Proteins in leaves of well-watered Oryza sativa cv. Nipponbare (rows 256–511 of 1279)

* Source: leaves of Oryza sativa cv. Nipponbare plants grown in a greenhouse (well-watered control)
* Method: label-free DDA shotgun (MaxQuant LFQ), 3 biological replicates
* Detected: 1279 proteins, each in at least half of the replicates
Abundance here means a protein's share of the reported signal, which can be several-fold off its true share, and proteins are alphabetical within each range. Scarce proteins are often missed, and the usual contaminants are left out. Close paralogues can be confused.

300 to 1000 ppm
A0A0D3HQM8 (Non-specific lipid-transfer protein); A0A0E0C0Y7 (CP12 domain-containing protein); A0A0E0CG97 (Porphobilinogen deaminase, chloroplastic); A0A0E0CNC0 (GrpE protein homolog); A0A0E0CUS5 (glutathione transferase); A0A0E0D0K8 (Superoxide dismutase); A0A0E0ERD5 (Chorismate-utilising enzyme C-terminal domain-containing protein); A0A0E0H916 (NAD(P)H dehydrogenase subunit H); A0A0E0L1N7 (Uncharacterized protein); A0A0E0LDZ4 (ATP synthase subunit O, mitochondrial); A0A0E0LHB5 (RRM domain-containing protein); A0A0E0M2E4 (Histidine kinase/HSP90-like ATPase domain-containing protein); A0A0E0MK40 (Ribosomal protein L3); A2X3G6 (lactoylglutathione lyase); ADK-B (Adenylate kinase 4) [Q08480]; AGPS2 (Glucose-1-phosphate adenylyltransferase small subunit 2, chloroplastic/amyloplastic/cytosolic) [P15280]; B9F342 (Peptidase M16C associated domain-containing protein); BIP1 (Heat shock 70 kDa protein BIP1) [Q6Z7B0].
CHI (Chalcone--flavanone isomerase) [Q84T92]; CHLP (Geranylgeranyl diphosphate reductase, chloroplastic) [Q6Z2T6]; CLPB2 (Chaperone protein ClpB2, chloroplastic) [Q75GT3]; I1NNJ0 (LrgB-like family protein); I1P2P2 (Ribosomal protein L19); I1Q048 (Glutathione peroxidase); I1Q368 (Elongation factor 1-gamma); I1Q4D8 (Peptidylprolyl isomerase); I1QRE4 (monodehydroascorbate reductase (NADH)); I1QZQ9 (Mitochondrial carrier protein); ISPG (4-hydroxy-3-methylbut-2-en-1-yl diphosphate synthase (ferredoxin), chloroplastic) [Q6K8J4]; LOC_Os03g02960 (Nascent polypeptide-associated complex alpha subunit, putative, expressed) [Q8LMR3]; LOC_Os03g41510 (Oxidoreductase, aldo/keto reductase family protein, expressed) [Q10GW1]; LOC_Os10g32348 (Os10g0461100 protein) [Q109L0]; LOC_Os10g42299 (Mitochondrial carnitine/acylcarnitine carrier, putative, expressed) [Q7XBY4]; LOC_Os11g29190 (Small ribosomal subunit protein uS7c) [Q2R4A1]; LOC_Os12g14070 (70 kDa heat shock protein) [Q2QV45]; LOC_Os12g39360 (Eukaryotic aspartyl protease family protein, expressed) [Q2QN11].
MSRB3 (Peptide methionine sulfoxide reductase B3, chloroplastic) [Q6AUK5]; O (Uncharacterized protein) [Q7XS58]; OJ1111_A10.15 (Os05g0186000 protein) [Q60EZ7]; OJ1528D07.7 (Glyceraldehyde-3-phosphate dehydrogenase) [Q9SNK3]; Os01g0101200 (Os01g0101200 protein) [B8ACR9]; Os01g0144100 (Os01g0144100 protein) [Q9ARP1]; Os01g0233000 (Salt stress root protein RS1) [Q0JPA6]; Os01g0711400 (Glycine cleavage system P protein) [A2WUC5]; Os01g0805300 (Os01g0805300 protein) [Q5VQX1]; Os01g0913000 (Thioredoxin F, chloroplastic) [Q8S091]; Os02g0131300 (ATP synthase) [Q6ZG90]; Os02g0180200 (Os02g0180200 protein) [I1NXV9]; Os02g0328300 (Os02g0328300 protein) [Q6Z6B5]; Os02g0699600 (Os02g0699600 protein) [Q6Z8E0]; Os02g0800000 (CobW C-terminal domain-containing protein) [I1P583]; Os02g0815300 (Os02g0815300 protein) [A2XAZ1]; Os02g0817700 (3-ketoacyl-CoA thiolase-like protein) [Q84P96]; Os03g0337600 (Uroporphyrinogen decarboxylase 2, chloroplastic) [Q10LR9].
Os04g0394200 (OSJNBa0072K14.5 protein) [Q7XVM2]; Os05g0150800 (Os05g0150800 protein) [Q5WN02]; Os05g0573700 (Ketol-acid reductoisomerase, chloroplastic) [Q65XK0]; Os06g0701100 (Eukaryotic initiation factor 4A-1) [P35683]; Os07g0196200 (Os07g0196200 protein) [Q6ZDP0]; Os08g0359000 (Os08g0359000 protein) [Q6YZK5]; Os08g0562100 (Os08g0562100 protein) [Q6YYW3]; Os12g0124000 (Os12g0124000 protein) [B8BLT0]; Os12g0615400 (2-methyl-6-phytyl-1,4-hydroquinone methyltransferase 2, chloroplastic) [Q2QM69]; OSIGBa0148A10.12 (OSIGBa0148A10.12 protein) [Q01K86]; OsI_08139 (Adenosine kinase) [A2X7E9]; OsI_09074 (Uncharacterized protein) [B8AJ45]; OsI_18348 (Peroxidase) [A2Y043]; OsI_22272 (fructokinase) [B8B4A1]; OsI_32951 (phosphoglucomutase (alpha-D-glucose-1,6-bisphosphate-dependent)) [B8BG13]; OsI_35105 (Pyruvate kinase 1, cytosolic) [B8BJ39]; OsI_37168 (Ferritin) [I1QX14]; OSJNBa0016A21.128-2 (40S ribosomal protein S12) [Q8H2J8].
OSJNBa0069E14.7 (Glycosyl hydrolase family 3 N terminal domain containing protein, expressed) [Q10CU9]; OSJNBb0024A20.12 (Uncharacterized protein OSJNBb0024A20.12) [Q94LL8]; OsJ_10596 (Thioredoxin domain-containing protein) [B9F834]; OsJ_12813 (Obg-like ATPase 1) [B9F605]; OsJ_14706 (1,4-alpha-glucan branching enzyme) [B9FF16]; OsJ_18396 (NAD-dependent epimerase/dehydratase domain-containing protein) [B9FI18]; OsJ_22796 (Uncharacterized protein) [A3BFS9]; OsJ_25223 (Uncharacterized protein) [A3BMG2]; OsJ_28231 (NmrA-like domain-containing protein) [A3BVM0]; P0229B10.19-2 (Ribonuclease 3) [Q69JF3]; P0401G10.21-1 (NAD(P)H-quinone oxidoreductase subunit O, chloroplastic) [I1NVE6]; P0479C08.106 (Os08g0428800 protein) [Q8H3M0]; ppc (Phosphoenolpyruvate carboxylase) [F1T2K8]; PPDK1 (Pyruvate, phosphate dikinase 1, chloroplastic) [Q6AVA8]; PSB28 (Photosystem II reaction center PSB28 protein, chloroplastic) [Q0JG75]; Q10AH9 (Ankyrin repeat domain protein 2, putative, expressed); RAN2/RAN1 (GTP-binding nuclear protein Ran-2) [Q7GD79]; RCS1 (Cysteine synthase) [Q9XEA6].
RPL9 (Large ribosomal subunit protein uL6) [P49210]; RPS10-2/RPS10-1 (Small ribosomal subunit protein eS10y) [P0DKK9]; RPS3A (Small ribosomal subunit protein eS1) [P49397]; SAM1 (S-adenosylmethionine synthase 1) [A2Y053]; THF1 (Protein THYLAKOID FORMATION1, chloroplastic) [Q84PB7]; VDAC5 (Mitochondrial outer membrane protein porin 5) [Q84P97].

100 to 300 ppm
A0A0D3HHG1 (Non-specific lipid-transfer protein); A0A0E0E625 (Delta-aminolevulinic acid dehydratase); A0A0E0EZG4 (NADPH-protochlorophyllide oxidoreductase); A0A0E0JKC4 (6-phosphogluconate dehydrogenase NADP-binding domain-containing protein); A0A0E0JS47 (PspA/IM30 family protein); A0A0E0JT13 (Uncharacterized protein); A0A0E0K5B3 (Peptidylprolyl isomerase); A0A0E0KIQ0 (Glucose-1-phosphate adenylyltransferase); A0A0E0KL05 (Large ribosomal subunit protein uL18c); A0A0E0KW06 (Oryzain alpha chain); A0A0E0LXX6 (GST N-terminal domain-containing protein).
A0A0E0M7Q2 (NAD-dependent epimerase/dehydratase domain-containing protein); A0A0E0M9D9 (Thylakoid lumenal 17.4 kDa protein, chloroplastic); A0A0E0MB51 (Plastid lipid-associated protein/fibrillin conserved domain-containing protein); A0A0E0MK85 (Glutaredoxin domain-containing protein); A2X7Q5 (Uncharacterized protein); A2YIM5 (40S ribosomal protein S18); A3A8B8 (Uncharacterized protein); AGD2 (Probable LL-diaminopimelate aminotransferase, chloroplastic) [Q10MQ2]; APX1 (L-ascorbate peroxidase 1, cytosolic) [Q10N21]; B8AB01 (Uncharacterized protein); B8ANT6 (30S ribosomal protein S4, chloroplastic).
B8BAY9 (Uncharacterized protein); CARB (Carbamoyl phosphate synthase arginine-specific large chain, chloroplastic) [B9EXM2]; CPX (Oxygen-dependent coproporphyrinogen-III oxidase, chloroplastic) [Q7XPL2]; CRO1 (Calreticulin) [Q9SLY8]; CRSH2 (GTP diphosphokinase CRSH2, chloroplastic) [Q6ATB2]; DXR (1-deoxy-D-xylulose 5-phosphate reductoisomerase, chloroplastic) [Q8W250]; G6PGH1 (6-phosphogluconate dehydrogenase, decarboxylating 1) [Q9LI00]; GF14D (14-3-3-like protein GF14-D) [Q2R2W2]; GLN1-1 (Glutamine synthetase cytosolic isozyme 1-1) [P14656]; GRXS7 (Monothiol glutaredoxin-S7, chloroplastic) [Q851Y7]; GSH1-1/GSH1-2 (Glutamate--cysteine ligase A, chloroplastic) [Q688Q9].
GSTZ5 (Protein IN2-1 homolog B) [Q8H8U5]; HMG (High mobility group protein) [Q9ZSU6]; I1NNF9 (2-hydroxyacyl-CoA lyase); I1NWP1 (Uncharacterized protein); I1P1X1 (Protein HHL1, chloroplastic); I1P3G1 (9-cis-epoxycarotenoid dioxygenase); I1PAF0 (40S ribosomal protein S7); I1PET7 (Plastid lipid-associated protein/fibrillin conserved domain-containing protein); I1PP85 (RRM domain-containing protein); I1PRX2 (Cupin type-1 domain-containing protein); I1QDV3 (ABC transporter domain-containing protein).
I1QLD1 (Peptidylprolyl isomerase); I1R4N7 (Carboxyvinyl-carboxyphosphonate phosphorylmutase); ISPD (2-C-methyl-D-erythritol 4-phosphate cytidylyltransferase, chloroplastic) [Q5N8G1]; LOC_Os03g15870 (Large ribosomal subunit protein uL4c) [Q10NM5]; LOC_Os03g17580 (Os03g0284400 protein) [Q10N30]; LOC_Os03g21940 (Ribosomal protein L19) [Q10LR6]; LOC_Os03g27260 (40S ribosomal protein S6) [Q75LR5]; LOC_Os03g46770 (Retrotransposon protein, putative, Ty1-copia subclass, expressed) [Q10FE5]; LOC_Os03g50540 (NADH-ubiquinone oxidoreductase 75 kDa subunit, mitochondrial, putative, expressed) [Q8W317]; LOC_Os03g62370 (Os03g0840200 protein) [Q6AVR6]; LOC_Os10g17280 (ATP synthase subunit gamma) [Q7G3Y4].
LOC_Os10g27190 (40S ribosomal protein S17-4, putative, expressed) [Q7XEQ3]; LOC_Os10g38700 (Glutathione S-transferase GSTU6, putative, expressed) [Q8S718]; LOC_Os11g42500 (Dirigent protein) [Q2R0I1]; LOC_Os12g19394 (Ribulose bisphosphate carboxylase small chain) [Q2QTK0]; LOC_Os12g43600 (Glycine-rich RNA-binding protein GRP1A, putative, expressed) [H2KWV8]; ndhM (NAD(P)H-quinone oxidoreductase subunit M, chloroplastic) [Q7FB12]; OEP24 (Outer envelope pore protein 24, chloroplastic) [Q75IQ4]; OJ000114_01.12 (OJ000114_01.12 protein) [Q7XQG5]; OJ1572_F02.11 (Putative inorganic diphosphatase) [Q6H883]; OJ1773_H01.112-2 (Os07g0565600 protein) [Q7XIK0]; orf25 (ATP synthase protein MI25) [Q8HCR5].
Os01g0210500 (Os01g0210500 protein) [Q9LD82]; Os01g0348700 (OSJNBa0029H02.21 protein) [Q7XT72]; Os01g0654500 (Isocitrate dehydrogenase) [Q7F280]; Os01g0678600 (Small ribosomal subunit protein bS20c) [Q0JKF5]; Os01g0834600 (Os01g0834600 protein) [B9F6Z5]; Os01g0851700 (Alpha-1,4 glucan phosphorylase) [Q8LQ33]; Os02g0121300 (Peptidyl-prolyl cis-trans isomerase) [Q6ZH98]; Os02g0169900 (Inositol-1-monophosphatase) [Q6H6B9]; Os02g0259600 (Os02g0259600 protein) [Q6K241]; Os02g0638300 (Os02g0638300 protein) [Q6H5V4]; Os02g0662100 (Os02g0662100 protein) [Q6H6L8].
Os02g0731600 (Os02g0731600 protein) [B9F2J6]; Os02g0818000 (Putative brown planthopper susceptibility protein Hd002A) [A2XB21]; Os02g0830100 (Os02g0830100 protein) [A0A0N7KGD8]; Os03g0176600 (Os03g0176700 protein) [B9FBM2]; Os03g0219200 (Os03g0219200 protein) [Q10PW4]; Os03g0827700 (DEAD-box ATP-dependent RNA helicase 3, chloroplastic) [Q0DM51]; Os04g0105700 (OSJNBb0004G23.6 protein) [Q84VC9]; Os04g0412200 (Ferredoxin) [Q7XVG7]; Os04g0435700 (OSJNBa0006B20.1 protein) [Q7XRB6]; Os04g0605900 (Os04g0605900 protein) [Q0JAC6]; Os04g0665800 (OSJNBa0087O24.10 protein) [Q84P62].
Os04g0677500 (Pyruvate kinase) [Q7XKB5]; Os05g0295800 (Lactoylglutathione lyase) [Q0DJE6]; Os05g0503300 (Os05g0503300 protein) [I1PX20]; Os05g0541900 (Os05g0541900 protein) [Q5TKP2]; Os06g0136600 (Os06g0136600 protein) [Q5VNT9]; Os06g0256500 (Glucose-6-phosphate isomerase, cytosolic B) [P42863]; Os06g0291200 (Glycosyltransferase) [C7J463]; Os06g0531200 (Os06g0531200 protein) [Q5Z790]; Os06g0555400 (40S ribosomal protein S24) [A2X2N6]; Os06g0705100 (Os06g0705100 protein) [Q5Z8V3]; Os07g0657900 (Thioredoxin reductase NTRC) [Q70G58].
Os08g0191100 (Putative aconitate hydratase, cytoplasmic) [Q6YZX6]; Os08g0276100 (Os08g0276100 protein) [Q6ZG03]; Os08g0478200 (ATP synthase subunit d, mitochondrial) [Q7XXS0]; Os08g0512500 (Os08g0512500 protein) [Q6Z8N7]; Os08g0562700 (Puromycin-sensitive aminopeptidase) [B7EA73]; Os09g0327400 (Glucose-6-phosphate 1-epimerase) [Q6K2P3]; Os09g0446800 (Os09g0446800 protein) [Q67UE5]; Os09g0541700 (Os09g0541700 protein) [Q7XJ15]; Os12g0104800/Os11g0104900 (Clathrin heavy chain 2) [Q2QYW2]; Os12g0162800 (Os12g0162800 protein) [Q0IPX1]; OsI_08158 (Uncharacterized protein) [I1P2F0].
OsI_08616 (ornithine carbamoyltransferase) [B8AH93]; OsI_15722 (glycine--tRNA ligase) [B8ATF5]; OsI_23569 (3-hydroxyisobutyryl-CoA hydrolase) [B8B475]; OsI_25493 (Uncharacterized protein) [A2YJU3]; OsI_30678 (Rhodanese domain-containing protein) [A2YZA3]; OSJNBa0004L11.5 (30S ribosomal protein S13, putative, expressed) [Q75IA5]; OSJNBa0036B21.4 (Os04g0456700 protein) [Q7XRE7]; OSJNBa0070C17.11 (OSJNBa0070C17.11 protein) [Q7XLD7]; OSJNBa0094F01.24 (ENT domain-containing protein) [A2XMW9]; OSJNBb0075K12.36 (NAD(P)H-quinone oxidoreductase subunit J, chloroplastic) [Q8S6F5]; OsJ_01220 (Peroxiredoxin-2F, mitochondrial) [A2ZRK6].
OsJ_08612 (20 kDa chaperonin, chloroplastic) [A3ABZ3]; OsJ_13329 (Uncharacterized protein) [A3APM6]; OsJ_13437 (PGR5-like protein 1A, chloroplastic) [B9F800]; OsJ_14740 (30S ribosomal protein S11, chloroplastic) [B9FF36]; OsJ_14816 (Uncharacterized protein) [B9FF68]; OsJ_15408 (Isocitrate dehydrogenase) [Q7XMA0]; OsJ_18112 (HMA domain-containing protein) [B9FGY5]; OsJ_25511 (Xylose isomerase) [B9FUS5]; OsJ_35474 (PsbP C-terminal domain-containing protein) [B9GC84]; P0011H09.138 (Os07g0630800 protein) [Q8H4E0]; P0047B08.9 (Malate dehydrogenase) [Q94JA2].
P0048D08.132 (Os07g0516200 protein) [Q8H4B9]; P0524G08.116 (10 kDa chaperonin) [Q8H3I7]; P0672D08.45 (Uncharacterized protein P0672D08.45) [Q655K8]; PAE1 (Proteasome subunit alpha type-5) [Q9LSU1]; PAP2 (Probable plastid-lipid-associated protein 2, chloroplastic) [Q6K439]; PEX11-1 (Peroxisomal membrane protein 11-1) [Q10SM7]; PURA2 (Adenylosuccinate synthetase 2, chloroplastic) [Q851S8]; Q0D9G9 (Endoplasmin homolog); Q10CA9 (ADP-ribosylation factor); Q53LU9 (signal-recognition-particle GTPase); Q6EUQ5 (Os02g0175800 protein).
Q7XIK5 (Os04g0613600 protein); Q8RUI4 (NAC transcription factor); Q8SA35 (Os01g0659200 protein); RPL11 (Large ribosomal subunit protein uL5) [A2YDY2]; RPL27 (Large ribosomal subunit protein bL27c) [O65037]; RPL5A (Large ribosomal subunit protein uL18z) [Q0JGY1]; RPL7A-2/RPL7A-1 (Large ribosomal subunit protein eL8y) [P0DKK7]; RPS15 (Small ribosomal subunit protein uS19) [P31674]; RPS16A (Small ribosomal subunit protein uS9) [Q0IQF7]; RPS17 (Small ribosomal subunit protein uS17c) [Q9ZST1]; RPS26 (Small ribosomal subunit protein eS26) [P49216].
RPS4 (Small ribosomal subunit protein eS4) [P49398]; SC34 (Large ribosomal subunit protein uL16z) [Q0ITS8]; TIC62 (Protein TIC 62, chloroplastic) [Q10A77]; TIP2-2 (Probable aquaporin TIP2-2) [Q5Z6F0]; TRXH (Thioredoxin H1) [Q0D840]; VIPP1 (Membrane-associated protein VIPP1, chloroplastic) [Q8S0J7].